# Homo sapiens AK2 – Adenylate kinase 2, mitochondrial (entries 1 to 251 of 1257)

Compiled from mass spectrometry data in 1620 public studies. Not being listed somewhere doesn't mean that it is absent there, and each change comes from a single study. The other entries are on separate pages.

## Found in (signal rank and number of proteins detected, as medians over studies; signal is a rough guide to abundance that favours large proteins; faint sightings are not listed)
- leukemic stem/progenitor cells — rank 52 of 7800 (1 study)
- AML cells — rank 58 of 5800 (4 studies, 33 to 250)
- MEG-01 cells — rank 79 of 7300 (2 studies, 60 to 98)
- Mono-Mac-6 cells — rank 78 of 6000 (1 study)
- mobilized peripheral blood CD34+ cells — rank 95 of 8300 (1 study)
- peripheral blood AML blasts — rank 79 of 5500 (1 study)
- VL-17A cells — rank 84 of 6100 (1 study)
- MM6 cells — rank 92 of 5900 (1 study)
- kidney tubules — rank 85 of 5000 (1 study)
- peripheral blood leukemia cells — rank 91 of 5600 (3 studies, 65 to 91)
- PL-21 cells — rank 95 of 5700 (1 study)
- LP-1 cells — rank 120 of 8100 (1 study)
- bone marrow — rank 84 of 3800 (2 studies, 72 to 95)
- peripheral blood leukocytes — rank 88 of 4100 (1 study)
- AML blasts — rank 110 of 5800 (2 studies, 83 to 140)
- OCI-AML2 cells — rank 110 of 6100 (1 study)
- acute myeloid leukemia cells — rank 100 of 4300 (1 study)
- HEL92.1.7 cells — rank 120 of 5800 (1 study)
- MV4-11 cells — rank 130 of 6700 (5 studies, 84 to 300)
- RC-K8 cells — rank 140 of 7800 (1 study)
- OCI cells — rank 88 of 2900 (1 study)
- lymphoma cell lines — rank 160 of 9100 (1 study)
- kidney cortex — rank 120 of 4600 (2 studies)
- U-937 cells — rank 130 of 5400 (6 studies, 53 to 240)
- CD4+ CAR-T cells — rank 130 of 5100 (1 study)
- CD8+ CAR-T cells — rank 140 of 6400 (1 study)
- MD55A3 cells — rank 160 of 7700 (1 study)
- PLB-985 cells — rank 140 of 5900 (1 study)
- OPM-2 cells — rank 170 of 8100 (1 study)
- kidney tubulointerstitium — rank 160 of 6800 (1 study)
- prostate cancer organoids — rank 160 of 7100 (1 study)
- CD34+ hematopoietic stem/progenitor cells — rank 160 of 7000 (1 study)
- OCI-AML3 cells — rank 140 of 5100 (2 studies, 85 to 200)
- NCI-H23 cells — rank 150 of 5400 (2 studies)
- NUGC-4 cells — rank 100 of 2300 (1 study)
- OMM2.3 cells — rank 120 of 3300 (1 study)
- SKM-1 cells — rank 170 of 6000 (1 study)
- bone marrow leukemic blasts — rank 110 of 2200 (1 study)
- UT-7 cells — rank 180 of 5900 (1 study)
- urothelial cells — rank 210 of 7500 (1 study)
- urothelial cells (Homo sapiens with BK polyomavirus) — rank 210 of 7500 (1 study)
- KMS-34 cells — rank 160 of 4700 (1 study)
- colon goblet cells — rank 200 of 6800 (1 study)
- occipital artery — rank 160 of 4200 (1 study)
- EOL-1 cells — rank 190 of 5900 (1 study)
- KURAMOCHI cells — rank 180 of 5100 (1 study)
- renal proximal tubular epithelial cells — rank 220 of 7500 (1 study)
- SIG-M5 cells — rank 200 of 5800 (1 study)
- OCI-AML5 cells — rank 200 of 5900 (1 study)
- proximal tubular epithelial cells — rank 210 of 6400 (1 study)
- ME-1 cells — rank 200 of 5800 (1 study)
- BT12 cells — rank 130 of 2400 (1 study)
- HEK293T cells (Homo sapiens with Human immunodeficiency virus 2) — rank 75 of 820 (1 study)
- intestinal organoid monolayers (Homo sapiens with microbial community) — rank 210 of 6300 (1 study)
- CD34+ bone marrow cells — rank 170 of 4100 (1 study)
- EBC-1 cells — rank 190 of 5000 (2 studies, 78 to 300)
- OVSAHO cells — rank 190 of 5000 (1 study)
- colorectal adenoma — rank 200 of 5200 (2 studies, 170 to 220)
- N/TERT-1 keratinocytes — rank 230 of 6900 (1 study)
- renal proximal tubular epithelial cells (Homo sapiens with BK polyomavirus) — rank 240 of 7500 (1 study)
- jejunal mucosa — rank 220 of 6400 (1 study)
- HEK293T cells (Homo sapiens with Human immunodeficiency virus 1) — rank 80 of 800 (1 study)
- PSN1 cells — rank 270 of 8900 (1 study)
- jejunal enterocytes — rank 220 of 6200 (1 study)
- primary hepatocytes — rank 200 of 4900 (3 studies, 180 to 240)
- pancreatic cancer cell lines — rank 170 of 3500 (1 study)
- intestinal epithelial cell monolayers — rank 220 of 5500 (1 study)
- monocytes — rank 160 of 2900 (4 studies, 95 to 240)
- HepaRG cells — rank 140 of 2200 (3 studies, 110 to 170)
- RPMI-8226 cells — rank 210 of 4900 (3 studies, 160 to 240)
- exocrine pancreas — rank 230 of 5800 (2 studies, 98 to 350)
- patient-derived tumoroids — rank 240 of 6600 (1 study)
- imBMEP-A cells — rank 180 of 3500 (1 study)
- 22Rv1 cells — rank 220 of 5100 (9 studies, middle half 170 to 250)
- K562 cells — rank 240 of 5900 (24 studies, middle half 160 to 350)
- HEK293A cells — rank 200 of 4400 (1 study)
- KG-1 cells — rank 240 of 6000 (1 study)
- KM12C cells — rank 260 of 6800 (1 study)
- peripheral blood mononuclear cells — rank 240 of 5900 (5 studies, 110 to 1100)
- SK-MEL-28 cells — rank 270 of 7000 (2 studies, 180 to 350)
- prostate cancer cells — rank 270 of 7100 (3 studies, 87 to 620)
- Kasumi-1 cells — rank 230 of 5000 (2 studies, 180 to 280)
- THP-1 cells (Homo sapiens with Semliki Forest virus) — rank 230 of 4900 (1 study)
- KG-1a cells — rank 250 of 6000 (1 study)
- gingival epithelial cells — rank 110 of 1100 (1 study)
- JJN-3 cells — rank 300 of 8400 (1 study)
- pericytes (Homo sapiens with Severe acute respiratory syndrome coronavirus 2) — rank 270 of 6500 (1 study)
- THP-1 cells — rank 220 of 4400 (20 studies, middle half 180 to 330)
- AMO-1 cells — rank 210 of 3900 (2 studies, 170 to 250)
- HMy2.C1R cells — rank 300 of 7700 (1 study)
- THP-1 macrophages — rank 210 of 4000 (10 studies, middle half 190 to 240)
- colorectal cancer organoids — rank 230 of 4600 (4 studies, 85 to 610)
- H441 cells — rank 300 of 7600 (3 studies, 220 to 450)
- temporal artery — rank 230 of 4200 (1 study)
- pericytes (Homo sapiens with Human immunodeficiency virus 1 with Severe acute respiratory syndrome coronavirus 2) — rank 280 of 6500 (1 study)
- kidney — rank 180 of 2700 (10 studies, middle half 140 to 270)
- pancreatic ductal adenocarcinoma xenograft (Homo sapiens with Mus musculus) — rank 190 of 2800 (1 study)
- SW620 cells — rank 250 of 5000 (6 studies, 160 to 500)
- MOLM-13 cells — rank 250 of 4800 (4 studies, 14 to 410)
- cultured cancer cells — rank 330 of 8300 (1 study)
- NB4 cells — rank 250 of 4900 (2 studies, 210 to 300)
- enteroids — rank 290 of 6300 (1 study)
- QBI-293 cells — rank 300 of 7000 (1 study)
- KM12SM cells — rank 300 of 6700 (1 study)
- hepatocyte-like cells — rank 210 of 3300 (1 study)
- KYSE-270 cells — rank 330 of 8300 (1 study)
- HEK293T cells (Homo sapiens with Severe acute respiratory syndrome coronavirus 2) — rank 270 of 5200 (1 study)
- SD-1 cells — rank 280 of 5700 (1 study)
- right atrium — rank 270 of 5200 (2 studies, 240 to 300)
- RH36 cells — rank 240 of 4300 (1 study)
- NBL-S cells — rank 230 of 3900 (1 study)
- MM.1S cells — rank 280 of 5600 (8 studies, middle half 240 to 360)
- choroid plexus organoids — rank 300 of 6300 (1 study)
- induced hepatocytes — rank 290 of 5900 (1 study)
- low-density neutrophils — rank 220 of 3200 (1 study)
- HL-60 cells — rank 240 of 3800 (5 studies, 110 to 430)
- hepatocytes — rank 230 of 3500 (7 studies, 100 to 350)
- HEL cells — rank 280 of 5500 (1 study)
- memory T cells — rank 290 of 5500 (1 study)
- interventricular septum — rank 290 of 5400 (1 study)
- MDA-MB-436 cells — rank 160 of 1600 (1 study)
- CD4+ T cells — rank 200 of 2700 (5 studies, 81 to 390)
- monocytes (Homo sapiens with Zika virus) — rank 210 of 2800 (1 study)
- Huh7 xenograft tumor (Homo sapiens with Mus musculus) — rank 270 of 4400 (1 study)
- H460 cells — rank 280 of 4800 (2 studies, 220 to 330)
- C3A cells — rank 240 of 3400 (1 study)
- SK-MEL-239 cells — rank 280 of 4700 (1 study)
- transplanted colon organoids — rank 280 of 4700 (1 study)
- OV231 cells — rank 350 of 7200 (1 study)
- SK-MEL-2 cells — rank 340 of 6600 (1 study)
- lung adenocarcinoma — rank 290 of 4800 (2 studies, 270 to 300)
- HEK293 Flp-In cells — rank 380 of 8400 (1 study)
- HEK293 cells — rank 310 of 5300 (54 studies, middle half 240 to 460)
- Flp-In 293 cells — rank 370 of 7700 (1 study)
- HEK293T cells — rank 300 of 4900 (49 studies, middle half 220 to 360)
- A431 cells — rank 340 of 6200 (4 studies, 90 to 1100)
- synovial membrane — rank 360 of 7000 (1 study)
- NCI-H929 cells — rank 400 of 8500 (1 study)
- LNCaP cells — rank 300 of 5000 (8 studies, middle half 250 to 390)
- Calu-3 cells — rank 370 of 7400 (2 studies, 290 to 460)
- RS4;11 cells — rank 330 of 5800 (1 study)
- vertebra — rank 330 of 5700 (1 study)
- CD4+CCR6+ T cells — rank 310 of 5000 (1 study)
- HSC-6 cells — rank 250 of 3200 (1 study)
- SK-N-BE(2) cells — rank 360 of 6600 (2 studies, 160 to 560)
- hematopoietic stem cells — rank 260 of 3500 (1 study)
- liver — rank 310 of 4700 (21 studies, middle half 210 to 400)
- stem cell-derived cardiomyocyte aggregates — rank 280 of 4000 (1 study)
- THP-1 cells (Homo sapiens with Mycobacterium marinum) — rank 250 of 3100 (1 study)
- chronic lymphocytic leukemia cells — rank 280 of 3800 (3 studies, 49 to 280)
- left atrium — rank 330 of 5300 (1 study)
- astrocytes (Homo sapiens with Human immunodeficiency virus 1 with Severe acute respiratory syndrome coronavirus 2) — rank 340 of 5600 (1 study)
- Ramos cells — rank 300 of 4500 (5 studies, 300 to 320)
- Calu-3 cells (Homo sapiens with Severe acute respiratory syndrome coronavirus 2) — rank 390 of 7400 (4 studies, 300 to 650)
- RMG-1 cells — rank 230 of 2500 (1 study)
- pancreatic cancer cells — rank 360 of 6300 (3 studies, 240 to 420)
- U1 cells (Homo sapiens with Human immunodeficiency virus 1) — rank 370 of 6400 (1 study)
- stem cell-derived islets — rank 320 of 4700 (1 study)
- pancreatic duct-like organoids — rank 340 of 5200 (2 studies)
- pheochromocytoma cells — rank 280 of 3600 (1 study)
- Expi293F cells — rank 270 of 3400 (1 study)
- endometrium — rank 300 of 4000 (1 study)
- small intestine epithelium — rank 140 of 890 (1 study)
- gastric cancer cell lines — rank 410 of 7500 (1 study)
- VCaP cells — rank 370 of 6300 (2 studies, 240 to 510)
- T cells — rank 290 of 3700 (7 studies, 200 to 1800)
- right ventricle myocardium — rank 240 of 2600 (1 study)
- HK-2 cells — rank 320 of 4600 (2 studies, 320 to 330)
- rectal cancer — rank 300 of 4000 (1 study)
- cervical squamous cell carcinoma cells — rank 380 of 6300 (1 study)
- Hep3B2.1-7 cells — rank 390 of 6600 (1 study)
- iPSC-derived microglia — rank 330 of 4800 (4 studies, 150 to 500)
- A2780 cells — rank 380 of 6100 (4 studies, 110 to 600)
- kidney tubular epithelial cells — rank 460 of 9200 (1 study)
- left ventricle — rank 340 of 5000 (5 studies, 300 to 810)
- MOLT-4 cells — rank 360 of 5600 (2 studies, 350 to 380)
- SW480 and SW620 cells — rank 300 of 3700 (1 study)
- IGROV1 cells — rank 350 of 5200 (1 study)
- BT-20 cells — rank 380 of 6000 (2 studies, 240 to 520)
- NCI-H2030 cells — rank 370 of 5600 (2 studies, 270 to 470)
- MEL202 R625G-DEG cells — rank 440 of 7900 (1 study)
- liver endothelial cells — rank 460 of 8400 (1 study)
- tumor — rank 390 of 6200 (1 study)
- MelJuSo cells — rank 360 of 5000 (2 studies, 310 to 400)
- endothelial colony forming cells — rank 460 of 8300 (1 study)
- hepatic progenitor cells — rank 290 of 3400 (1 study)
- PEO1 cells — rank 400 of 6300 (1 study)
- blood neutrophils — rank 300 of 3500 (10 studies, middle half 210 to 370)
- skin-derived mast cells — rank 320 of 4100 (1 study)
- monocyte-derived dendritic cells — rank 240 of 2100 (1 study)
- SET-2 cells — rank 390 of 5900 (1 study)
- NALM-6 cells — rank 460 of 8100 (1 study)
- ileum — rank 300 of 3500 (1 study)
- thymus — rank 280 of 3100 (1 study)
- naive T cells — rank 380 of 5400 (1 study)
- pancreatic neuroendocrine neoplasm — rank 430 of 7000 (1 study)
- A375 cells — rank 390 of 5600 (16 studies, middle half 260 to 500)
- MDA-MB-468 cells — rank 390 of 5600 (5 studies, 280 to 1000)
- astrocytes (Homo sapiens with Severe acute respiratory syndrome coronavirus 2) — rank 390 of 5600 (1 study)
- TEX cells — rank 430 of 6800 (1 study)
- Ewing sarcoma cells — rank 450 of 7300 (1 study)
- melanoma — rank 450 of 7300 (3 studies, 310 to 470)
- KBM-7 cells — rank 460 of 7500 (1 study)
- OVCAR-3 cells — rank 450 of 7300 (3 studies, 450 to 810)
- RCC4 cells — rank 420 of 6300 (1 study)
- skin tumor — rank 310 of 3500 (2 studies, 300 to 320)
- differentiated neural progenitor cells — rank 410 of 5900 (1 study)
- neutrophils — rank 280 of 2900 (5 studies, 90 to 390)
- LX-2 cells — rank 460 of 7300 (2 studies, 260 to 650)
- thyroid gland — rank 340 of 4000 (3 studies, 250 to 410)
- A431/CCKBR cells — rank 320 of 3500 (1 study)
- pluripotent stem cells — rank 400 of 5600 (1 study)
- HepG2 cells — rank 410 of 5800 (21 studies, middle half 280 to 570)
- naive B cells — rank 310 of 3300 (2 studies, 210 to 410)
- PL45 cells — rank 270 of 2500 (1 study)
- UPMM3 cells — rank 310 of 3200 (1 study)
- HAP1 cells — rank 460 of 7000 (12 studies, middle half 380 to 540)
- Panc-1 cells — rank 400 of 5300 (9 studies, middle half 320 to 610)
- SW480 cells — rank 440 of 6500 (9 studies, middle half 280 to 520)
- olfactory neuroepithelial cells — rank 300 of 2900 (1 study)
- lung endothelial cells — rank 510 of 8500 (1 study)
- epidermal keratinocytes — rank 300 of 2900 (3 studies, 200 to 540)
- pelvis — rank 410 of 5400 (1 study)
- SF188 cells — rank 290 of 2800 (1 study)
- MCF7 and T47D cells — rank 480 of 7400 (1 study)
- blood outgrowth endothelial cells — rank 510 of 8300 (1 study)
- Merkel cell carcinoma xenograft tumor (Homo sapiens with Mus musculus) — rank 570 of 11000 (1 study)
- osteosarcoma cells — rank 470 of 7100 (1 study)
- placenta — rank 220 of 1600 (3 studies, 170 to 320)
- lung tumor — rank 380 of 4700 (5 studies, 190 to 590)
- HepAD38 cells — rank 370 of 4400 (1 study)
- jejunal enteroids — rank 460 of 6700 (1 study)
- NIH:OVCAR-3 cells — rank 390 of 4900 (1 study)
- HMEC-1 cells — rank 320 of 3300 (1 study)
- HCT-15 cells — rank 430 of 5900 (2 studies, 200 to 660)
- umbilical cord blood — rank 260 of 2200 (1 study)
- brain endothelial cells — rank 520 of 8500 (1 study)
- UPMM2 cells — rank 310 of 3000 (1 study)
- NLF cells — rank 340 of 3600 (1 study)
- cardiac endothelial cells — rank 520 of 8400 (1 study)
- SUP-T1 cells — rank 290 of 2700 (2 studies, 260 to 330)
- SiHa cells (Homo sapiens with Human papillomavirus type 16) — rank 360 of 3900 (1 study)
- nasal epithelium ALI culture (Homo sapiens with Severe acute respiratory syndrome coronavirus 2) — rank 380 of 4300 (1 study)
- SUM159PT cells — rank 430 of 5600 (6 studies, 330 to 1400)
- MCF10A cells — rank 340 of 3400 (11 studies, middle half 300 to 590)
- ileal surface epithelium — rank 190 of 1100 (1 study)
- white blood cells — rank 260 of 2100 (2 studies, 220 to 310)
- colon mucosa — rank 350 of 3700 (4 studies, 250 to 410)
- nasal epithelium ALI culture — rank 380 of 4300 (1 study)
- kidney endothelial cells — rank 540 of 8500 (1 study)
- honeycomb cyst airway — rank 350 of 3500 (1 study)